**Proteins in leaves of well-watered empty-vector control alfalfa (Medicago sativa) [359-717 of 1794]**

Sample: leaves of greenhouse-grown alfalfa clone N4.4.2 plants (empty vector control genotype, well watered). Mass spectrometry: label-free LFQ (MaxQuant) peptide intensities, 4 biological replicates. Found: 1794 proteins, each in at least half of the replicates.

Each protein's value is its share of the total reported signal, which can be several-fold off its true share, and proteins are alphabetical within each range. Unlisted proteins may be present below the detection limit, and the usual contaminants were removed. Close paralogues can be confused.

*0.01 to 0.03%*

| Gene | Name |
| --- | --- |
| 11405457 | oligopeptidase A |
| 11405633 | Succinate dehydrogenase [ubiquinone] flavoprotein subunit, mitochondrial |
| 11405640 | threonine--tRNA ligase |
| 11406522 | glucose-6-phosphate 1-epimerase |
| 11406653 | RNA recognition motif |
| 11406684 | Dicarboxylate carrier protein |
| 11406712 | Grx4 family monothiol glutaredoxin |
| 11406792 | 30S ribosomal protein S13 |
| 11406812 | Heat shock 70 kDa protein, mitochondrial |
| 11406940 | Putative transaldolase |
| 11407145 | Peroxidase |
| 11407392 | 60S ribosomal protein L27a-3 |
| 11407419 | Carbonic anhydrase |
| 11407595 | Eukaryotic translation initiation factor 3 subunit G |
| 11407647 | FAD-binding berberine family protein |
| 11408072 | Gamma carbonic anhydrase-like protein |
| 11408216 | Cofilin/actin-depolymerizing factor-like protein |
| 11408229 | Glutamyl-tRNA(Gln) amidotransferase subunit B, chloroplastic/mitochondrial |
| 11408319 | Tubulin alpha chain |
| 11408544 | Thioredoxin |
| 11408668 | NAD(P)H dehydrogenase (quinone) |
| 11408670 | Histone H2A |
| 11408702 | RAB GTPase-like protein A1D |
| 11409201 | Putative hydro-lyase |
| 11409239 | Long-chain fatty acyl CoA ligase, putative |
| 11410151 | Guanine nucleotide-binding protein beta subunit-like protein |
| 11411228 | NADH-quinone oxidoreductase cyanobacterial subunit N |
| 11411271 | Clathrin heavy chain |
| 11411585 | Aldo/keto reductase family oxidoreductase |
| 11411686 | Large ribosomal subunit protein bL27c |
| 11411948 | Putative thylakoid soluble phosphoprotein TSP9 |
| 11412115 | L-ascorbate peroxidase |
| 11412374 | Malic enzyme |
| 11412403 | D-cysteine desulfhydrase |
| 11412424 | Peroxidase |
| 11412498 | Alpha-L-arabinofuranosidase/beta-D-xylosidase |
| 11412574 | Transmembrane protein, putative |
| 11413239 | phosphoenolpyruvate carboxylase |
| 11413255 | 4-hydroxy-3-methylbut-2-en-1-yl diphosphate synthase (ferredoxin), chloroplastic |
| 11414027 | Glutathione hydrolase |
| 11414537 | Elongation factor 1-alpha |
| 11414670 | phosphoglucomutase (alpha-D-glucose-1,6-bisphosphate-dependent) |
| 11414964 | Glycine-rich protein |
| 11415346 | NADH dehydrogenase [ubiquinone] 1 beta subcomplex subunit 9 |
| 11415756 | Glutathione peroxidase |
| 11415757 | aspartate-semialdehyde dehydrogenase |
| 11415929 | 50S ribosomal protein L23, chloroplastic |
| 11415977 | Membrane-associated 30 kDa protein |
| 11415987 | ABA-responsive protein |
| 11416416 | Peptide-methionine (R)-S-oxide reductase |
| 11416731 | Lactoylglutathione lyase |
| 11417021 | Small ribosomal subunit protein uS5 |
| 11417030 | Transmembrane protein, putative |
| 11417478 | Ras-related protein Rab7 |
| 11417697 | NAD(P)H dehydrogenase (quinone) |
| 11417830 | ATP synthase subunit d, mitochondrial |
| 11418122 | Putative photosystem II |
| 11418459 | NAD-dependent epimerase/dehydratase family protein |
| 11418463 | Enoyl-CoA hydratase/delta3,5-delta2,4-dienoyl-CoA isomerase |
| 11419047 | Uroporphyrinogen decarboxylase |
| 11419130 | Photosystem II 22 kDa protein, chloroplastic |
| 11419358 | ATP-dependent Clp protease proteolytic subunit |
| 11419474 | 60S ribosomal protein L6 |
| 11419764 | Elongation factor 1, gamma chain; Glutathione S-transferase, C-terminal; Thioredoxin-like fold |
| 11419833 | Transmembrane protein, putative |
| 11419892 | peptidylprolyl isomerase |
| 11420054 | Adenylyl cyclase-associated protein |
| 11420057 | Putative nucleotide-binding alpha-beta plait domain-containing protein |
| 11420139 | magnesium-protoporphyrin IX monomethyl ester (oxidative) cyclase |
| 11420392 | Macrophage migration inhibition factor-like protein |
| 11420682 | Malic enzyme |
| 11420882 | 14-3-3-like protein B |
| 11421286 | Alpha-mannosidase |
| 11421675 | caffeate O-methyltransferase |
| 11422310 | Putative peptidase S49, protease IV, peptidase S49, SppA, ClpP/crotonase-like protein |
| 11422541 | Cytochrome c1, heme protein |
| 11422570 | Peptidyl-prolyl cis-trans isomerase |
| 11422613 | Cofilin/actin-depolymerizing factor-like protein |
| 11422618 | Guanosine nucleotide diphosphate dissociation inhibitor |
| 11422623 | Eukaryotic translation initiation factor 3 subunit I |
| 11422703 | inositol-3-phosphate synthase |
| 11423366 | PsbP domain protein |
| 11423680 | DNA-binding protein alba protein |
| 11423735 | Low PSII accumulation protein |
| 11424764 | Putative H(+)-transporting two-sector ATPase |
| 11425147 | inorganic diphosphatase |
| 11425207 | Putative ribosomal protein S30Ae/sigma 54 modulation protein |
| 11425956 | Isocitrate dehydrogenase [NADP] |
| 11426149 | 50S ribosomal protein L5P |
| 11426174 | Urease accessory protein G |
| 11426408 | serine--tRNA ligase |
| 11426509 | Plastid movement impaired protein |
| 11426959 | Iron-regulated ABC transporter ATPase protein |
| 11427296 | aspartate--tRNA ligase |
| 11427799 | PLAT-plant-stress protein |
| 11427840 | Glutamine synthetase |
| 11427940 | Cinnamyl-alcohol dehydrogenase-like protein |
| 11427994 | Elongation factor 1-alpha |
| 11428006 | Ribosomal protein S13P/S18e |
| 11428170 | Thylakoid lumenal 17.9 kDa protein |
| 11428376 | fumarate hydratase |
| 11428527 | Actin-related protein 4A |
| 11429342 | Post-illumination chlorophyll fluorescence increase |
| 11429415 | SKP1-like protein |
| 11429451 | Lipoxygenase |
| 11429725 | Pyruvate kinase |
| 11429873 | adenylate kinase |
| 11429932 | Eukaryotic translation initiation factor 3 subunit B |
| 11429945 | 23 kDa subunit of oxygen evolving system of photosystem II |
| 11430294 | Putative nucleotide-binding alpha-beta plait domain-containing protein |
| 11430592 | Probable N-acetyl-gamma-glutamyl-phosphate reductase, chloroplastic |
| 11430753 | peptidylprolyl isomerase |
| 11430909 | Dirigent protein |
| 11431124 | Putative Acid phosphatase |
| 11431267 | Histone H2A |
| 11431420 | LRR receptor-like kinase family protein |
| 11432032 | DnaJ protein ERDJ3B |
| 11432828 | Aldo/keto reductase family oxidoreductase |
| 11433048 | Annexin |
| 11433227 | Large ribosomal subunit protein uL11c |
| 11433372 | Putative tetratricopeptide-like helical domain-containing protein |
| 11433783 | T-complex protein 1 subunit epsilon |
| 11434137 | NAD-dependent isocitrate dehydrogenase |
| 11434469 | 40S ribosomal S3-like protein |
| 11434471 | Proton gradient regulation protein |
| 11434558 | protein disulfide-isomerase |
| 11435114 | Uncharacterized protein |
| 11435133 | DNA-damage-repair/toleration protein DRT102, putative |
| 11435279 | Phospholipase D |
| 11435682 | Glyoxysomal fatty acid beta-oxidation MFP-A protein |
| 11435884 | 40S ribosomal protein S21 |
| 11436147 | Basic blue protein |
| 11436266 | PGR5-like protein 1A |
| 11436291 | Calnexin homolog |
| 11436479 | Putative HAD-like domain-containing protein |
| 11436630 | 60S acidic ribosomal protein P0 |
| 11436793 | Light-regulated protein, putative |
| 11437013 | AT-hook motif nuclear-localized protein |
| 11437707 | Nucleosome/chromatin assembly factor group protein |
| 11437741 | Aldehyde dehydrogenase family 7 member A1 |
| 11437869 | Pectinesterase |
| 11438063 | 26S proteasome regulatory subunit 6B homolog |
| 11438450 | polyribonucleotide nucleotidyltransferase |
| 11438455 | ATP-dependent Clp protease ATP-binding subunit |
| 11439530 | ATP-dependent Clp protease |
| 11439565 | Polyadenylate-binding protein RBP47C |
| 11440405 | 3-oxoacyl-[acyl-carrier-protein] reductase |
| 11440629 | 60S ribosomal protein L7 |
| 11441090 | Cysteine synthase |
| 11441602 | Alanine--tRNA ligase |
| 11441852 | ABC-type xenobiotic transporter |
| 11441854 | Protease Do-like protein |
| 11441933 | Actin-97 |
| 11442099 | UTP--glucose-1-phosphate uridylyltransferase |
| 11442175 | Biotin carboxylase |
| 11442372 | Putative small GTPase superfamily, P-loop containing nucleoside triphosphate hydrolase |
| 11442479 | Serine hydroxymethyltransferase |
| 11442639 | Cytochrome b-c1 complex subunit Rieske, mitochondrial |
| 11442689 | Putative nucleoid-associated protein YbaB/EbfC family |
| 11442733 | NAD-dependent isocitrate dehydrogenase |
| 11443322 | 2-oxoglutarate dehydrogenase, mitochondrial |
| 11443374 | Plastocyanin-like domain protein |
| 11443413 | Short-chain dehydrogenase/reductase |
| 11443478 | Putative Rhodanese-like domain-containing protein |
| 11443483 | Histone H2A |
| 11443840 | Polygalacturonase-inhibiting protein, putative |
| 11444531 | DnaJ heat shock amino-terminal domain protein |
| 11444942 | glucan endo-1,3-beta-D-glucosidase |
| 11445062 | Putative nucleotide-binding alpha-beta plait domain-containing protein |
| 11445486 | 26S proteasome non-ATPase regulatory subunit 2 homolog |
| 11445692 | Nodulin-like protein |
| 11445926 | Pectinesterase |
| 11446328 | Calcium-dependent lipid-binding (CaLB domain) family protein |
| 11446851 | Pyridoxal 5'-phosphate synthase subunit PDX1 |
| 11446939 | caffeoyl-CoA O-methyltransferase |
| 25479425 | Carboxypeptidase |
| 25480527 | Proteasome subunit alpha type |
| 25481223 | GDSL-like lipase/acylhydrolase |
| 25481767 | Universal stress family protein |
| 25482115 | Outer envelope pore protein 24 |
| 25482249 | Photosystem I reaction center subunit psaK, chloroplastic |
| 25482530 | 1-aminocyclopropane-1-carboxylate oxidase-like protein |
| 25482867 | BolA family transcriptional regulator |
| 25483053 | NADH dehydrogenase [ubiquinone] 1 alpha subcomplex subunit 13 |
| 25483460 | tyrosine--tRNA ligase |
| 25483759 | Ubiquitin-conjugating enzyme |
| 25483980 | Putative TPM domain-containing protein |
| 25484145 | Putative proteasome endopeptidase complex |
| 25484448 | Malate dehydrogenase |
| 25484584 | Putative tripeptidyl-peptidase II |
| 25484645 | GDP-D-mannose-3,5-epimerase |
| 25484703 | Plant/F25P12-18 protein |
| 25484740 | Protoporphyrinogen oxidase |
| 25485056 | NAD(P)-binding rossmann-fold protein |
| 25485115 | sulfate adenylyltransferase |
| 25485126 | Aluminum induced protein with YGL and LRDR motif protein |
| 25485150 | 3-oxoacyl-[acyl-carrier-protein] synthase I, chloroplastic |
| 25485243 | Thiamine thiazole synthase, chloroplastic |
| 25485324 | Photosystem I reaction center subunit N |
| 25485381 | Plant basic secretory protein (BSP) family protein |
| 25485421 | D-3-phosphoglycerate dehydrogenase |
| 25485590 | Proteasome subunit alpha type |
| 25485730 | Cobalamin biosynthesis protein |
| 25485793 | Fungal proteinase A, aspartic proteinase superfamily protein |
| 25486116 | Glutaredoxin-dependent peroxiredoxin |
| 25486175 | adenylyl-sulfate reductase (glutathione) |
| 25486862 | Citrate synthase |
| 25487043 | Glutathione S-transferase |
| 25487252 | Class I glutamine amidotransferase superfamily protein |
| 25487434 | Multiprotein bridging factor 1b-like protein |
| 25487573 | Photosystem II biogenesis protein |
| 25487782 | General regulatory factor 2 |
| 25487863 | 4-coumarate:CoA ligase-like protein |
| 25487932 | Beta'-coat protein |
| 25488186 | DREPP plasma membrane protein |
| 25488224 | ATP-dependent zinc metalloprotease FTSH protein |
| 25488395 | adenylate kinase |
| 25488771 | F0F1-type ATP synthase, delta subunit |
| 25488952 | Perchloric acid soluble translation inhibitor-like protein |
| 25488966 | Imidazole glycerol phosphate synthase hisHF |
| 25489010 | Small ubiquitin-related modifier |
| 25489345 | Putative pentapeptide |
| 25489487 | Purple acid phosphatase |
| 25489620 | Heat shock 70 kDa protein |
| 25489829 | Chalcone-flavonone isomerase family protein |
| 25490031 | GTP-binding nuclear protein |
| 25490085 | Protein groES |
| 25490285 | Multi-copper oxidase-like protein |
| 25490374 | Carboxypeptidase |
| 25490557 | Aldo/keto reductase family oxidoreductase |
| 25490877 | Peptidyl-prolyl cis-trans isomerase |
| 25490936 | Fructose-6-phosphate-2-kinase/fructose-2, 6-bisphosphatase |
| 25491136 | Putative pentapeptide |
| 25491331 | 3-isopropylmalate dehydratase |
| 25491494 | Uncharacterized protein |
| 25491536 | Adenine nucleotide alpha hydrolase superfamily protein |
| 25491591 | NAD(P)-binding rossmann-fold protein |
| 25491806 | Patellin-like protein |
| 25492154 | Dienelactone hydrolase family protein |
| 25492551 | Adenine nucleotide alpha hydrolase superfamily protein |
| 25492555 | Histone H2A |
| 25492706 | NAD-dependent epimerase/dehydratase family protein |
| 25492711 | 4-hydroxy-3-methylbut-2-enyl diphosphate reductase |
| 25492861 | Putative signal-recognition-particle GTPase |
| 25492872 | Sulfite reductase [ferredoxin], chloroplastic |
| 25493284 | 26S proteasome regulatory particle triple-A ATPase protein |
| 25493426 | 6,7-dimethyl-8-ribityllumazine synthase |
| 25493594 | ATP-dependent Clp protease proteolytic subunit |
| 25493634 | PGR5-like protein 1A |
| 25493886 | Putative nucleotide-binding alpha-beta plait domain-containing protein |
| 25494207 | Glyoxalase/bleomycin resistance protein/dioxygenase |
| 25494273 | ATP synthase subunit gamma, mitochondrial |
| 25494386 | Outer envelope pore protein |
| 25495304 | Chlorophyll a-b binding protein, chloroplastic |
| 25495488 | sulfate adenylyltransferase |
| 25496515 | NADH-ubiquinone oxidoreductase, putative |
| 25496516 | Protein SGT1 homolog |
| 25496879 | Aspartic protease in GUARD CELL-like protein |
| 25497418 | Ribulose bisphosphate carboxylase small subunit, chloroplastic |
| 25497919 | Polygalacturonase inhibitor |
| 25498194 | 40S ribosomal protein S8 |
| 25498987 | Putative FMN-binding split barrel |
| 25499089 | Elongation factor Tu |
| 25499122 | Chalcone-flavanone isomerase family protein |
| 25499566 | 40S ribosomal protein S5 |
| 25499599 | 60S ribosomal protein L18-3 |
| 25499611 | Pectinesterase |
| 25499615 | Sucrose synthase |
| 25499638 | Plant/F25P12-18 protein |
| 25499641 | Eukaryotic translation initiation factor 3 subunit D |
| 25499658 | Haloacid dehalogenase-like hydrolase family protein |
| 25500060 | Nuclear RNA-binding-like protein |
| 25500090 | Nucleoside diphosphate kinase |
| 25500115 | Heterogeneous nuclear ribonucleoprotein |
| 25500391 | 60S ribosomal L28-like protein |
| 25500766 | Glyoxylate/succinic semialdehyde reductase |
| 25501014 | Brefeldin A-inhibited guanine nucleotide-exchange protein |
| 25501193 | Large ribosomal subunit protein uL13c |
| 25501211 | Co-chaperone protein p23 |
| 25501232 | Thioredoxin M-type protein |
| 25501258 | Peptidyl-prolyl cis-trans isomerase |
| 25501393 | Carnitine/acylcarnitine carrier-like protein |
| 25501722 | Lipoxygenase |
| 25501741 | 60S ribosomal protein L17A |
| 25502143 | 6-phosphogluconate dehydrogenase, decarboxylating |
| 25502229 | Importin subunit beta-like protein |
| 25502230 | Heat shock 70 kDa protein |
| 25502890 | Kinesin-like protein for actin based movement protein |
| aoc | allene-oxide cyclase |
| arf1 | ADP-ribosylation factor |
| MTR_1g069645 | Succinate--CoA ligase [ADP-forming] subunit beta, mitochondrial |
| MTR_1g085070 | Pectin acetylesterase |
| MTR_1g086050 | Protein translocase subunit SecA |
| MTR_1g098540 | 60S ribosomal protein L3B |
| MTR_2g020310 | ATP synthase protein |
| MTR_2g079030 | Protein DETOXIFICATION |
| MTR_3g101630 | Protein TIC 22, chloroplastic |
| MTR_4g006100 | NAD(P)H-quinone oxidoreductase subunit H |
| MTR_4g034750 | 50S ribosomal protein L16, chloroplastic |
| MTR_4g071190 | Uncharacterized protein |
| MTR_4g080140 | Aspartate aminotransferase |
| MTR_5g059390 | formate--tetrahydrofolate ligase |
| MTR_5g076080 | Cystathionine beta-synthase (CBS) family protein |
| MTR_6g023320 | Putative [Ribulose-bisphosphate carboxylase]-lysine N-methyltransferase |
| MTR_7g053180 | 60S ribosomal protein L32-1 |
| MTR_7g088740 | 4-alpha-glucanotransferase |
| MTR_8g006755 | peptidylprolyl isomerase |
| MTR_8g010570 | NADH dehydrogenase [ubiquinone] iron-sulfur protein |
| MTR_8g035900 | NADH-ubiquinone oxidoreductase 19 kDa subunit family protein |
| MTR_8g064590 | Nucleic acid-binding, OB-fold-like protein |
| MTR_8g098350 | Glutamate--cysteine ligase |
| MTR_8g098525 | Puromycin-sensitive aminopeptidase |
| ndhJ | NADH-quinone oxidoreductase subunit C |
| psbC | Photosystem II CP43 reaction center protein |
| rps16-1 | 30S ribosomal S16-like protein |
| SEOc | Putative sieve element occlusion |

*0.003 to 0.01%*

| Gene | Name |
| --- | --- |
| 11408903 | NAD(P)H dehydrogenase |
| 11416624 | Pyruvate dehydrogenase E1 component subunit alpha |
| 11417698 | Protein LHCP TRANSLOCATION DEFECT |
| 11418767 | Rhodanese-related sulfurtransferase |
| 11419187 | Polyadenylate-binding protein |
| 11420883 | dynamin GTPase |
| 11424030 | Putative vesicle-associated membrane-protein-associated protein |
| 11424362 | CBS/octicosapeptide/phox/Bemp1 (PB1) domain protein |
| 11424546 | Papain family cysteine protease |
| 11425223 | S-(hydroxymethyl)glutathione dehydrogenase |
| 11425589 | Plastocyanin-like domain protein |
| 11426347 | Monocopper oxidase SKS1-like protein |
| 11427109 | Glutathione peroxidase |
| 11429739 | 2-methyl-6-phytylbenzoquinone methyltransferase |
| 11432055 | Fungal proteinase A, aspartic proteinase superfamily protein |
| 11432783 | C-terminal processing peptidase |
| 11433612 | Peroxidase |
| 11434111 | 2-carboxy-D-arabinitol-1-phosphatase |
| 11435276 | Putative acetyltransferase A, auxiliary subunit |
| 11439567 | lactoylglutathione lyase |
| 11441028 | Nod factor-binding lectin-nucleotide phosphohydrolase |
| 11441480 | 60S acidic ribosomal protein |
| 11441634 | Porphobilinogen deaminase, chloroplastic |
| 11442815 | Calcium-dependent lipid-binding (CaLB domain) family protein |
| 11445320 | glycerophosphodiester phosphodiesterase |
| 25480408 | Disease resistance protein |
| 25480982 | Putative nucleoid-associated protein YbaB/EbfC family |
| 25484496 | Putative rmlC-like jelly roll protein |
| 25485511 | Ubiquitin receptor RAD23 |
| 25492775 | Putative tripeptidyl-peptidase II |
| 25492908 | ADP/ATP translocase |
| 25493131 | Small ribosomal subunit protein uS5c |
| 25493149 | Pollen Ole e I family allergen |
| 25495878 | Xyloglucan endotransglucosylase/hydrolase |
| 25496022 | DUF3143 family protein |
| 25499422 | Lysosomal pro-X carboxypeptidase-like protein |
| 25502534 | phosphoenolpyruvate carboxylase |
| ACPD | Acyl-[acyl-carrier-protein] desaturase |
| MTR_3g095490 | carbamoyl-phosphate synthase (glutamine-hydrolyzing) |
| MTR_4g013100 | glyoxylate reductase (NADP(+)) |
| MTR_4g071150 | Histone H2A |
| MTR_5g095820 | Aicarft/IMPCHase bienzyme family protein |
| MTR_8g023550 | 26S proteasome regulatory complex protein |